Fatty acids and polar metabolites in human plasma from an autism-enriched-risk pregnancy cohort (reversed-phase, negative mode)

Plasma was collected into EDTA tubes from participants in a prospective cohort of families at raised likelihood of having a child with autism, at enrollment and during each trimester of pregnancy. The cohort was designed to find internal markers of drug, food and microbial exposures linked to neurodevelopment. Metabolites were extracted with acetonitrile and analysed by reversed-phase chromatography with mass spectrometry in negative ion mode, which favours acidic compounds such as free fatty acids.

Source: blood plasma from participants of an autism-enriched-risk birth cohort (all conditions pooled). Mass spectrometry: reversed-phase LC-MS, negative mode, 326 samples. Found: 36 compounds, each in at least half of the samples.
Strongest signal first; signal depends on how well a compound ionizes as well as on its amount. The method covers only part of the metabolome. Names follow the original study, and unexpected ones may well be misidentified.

Linoleic acid; Palmitic acid; Stearic acid; Palmitoleic acid; Glutamine; gamma-Linolenic acid; Myristic acid; Hypoxanthine; Docosahexaenoic acid; Pyroglutamic acid; Histidine; Glyceric acid; Hippuric acid.
Heptadecanoic acid; Serine; Gluconic acid; Ribose; 2-Oxoglutaric acid; Citrulline; Hydroxykynurenine; 2-Aminoisobutyric acid; 3-(2-Hydroxyphenyl)propanoic acid; Aminoadipic acid; Glycocholic acid; Homogentisic acid; Acetylglycine.
Fucose; Thyroxine; 4-Acetamidobutanoic acid; Mevalonic acid; Glucose 6-phosphate; Lysine; ATP; 3-Phosphoglyceric acid; Adenosine; Arachidic acid.

Free fatty acids dominate, led by linoleic and palmitic acid, followed by stearic, palmitoleic, myristic and docosahexaenoic acid, consistent with the main circulating non-esterified fatty acids. Hypoxanthine is also prominent, and hippuric acid, a gut microbial and dietary product, is present at lower levels. Intracellular phosphorylated compounds such as ATP and glucose 6-phosphate are detected only at trace levels and may partly reflect release from blood cells during handling.